Title: Diacetylchitobiose binding protein NgcE (ngcE) in Streptomyces coelicolor

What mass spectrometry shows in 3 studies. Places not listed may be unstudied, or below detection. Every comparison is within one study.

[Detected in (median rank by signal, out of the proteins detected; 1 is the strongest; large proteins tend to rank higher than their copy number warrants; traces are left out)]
cultured cells | #780 of 2000 (3 studies, 430 to 850)

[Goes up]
Streptomyces coelicolor A3(2) scbA deletion strains grown on solid 79NG medium | atrA overexpression vs empty vector, both in scbA deletion strain, 27 h | 1.6× (n=3)

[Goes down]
Streptomyces coelicolor colonies grown on SFM agar | strain 9H1A vs wild type | 2.3× (n=3)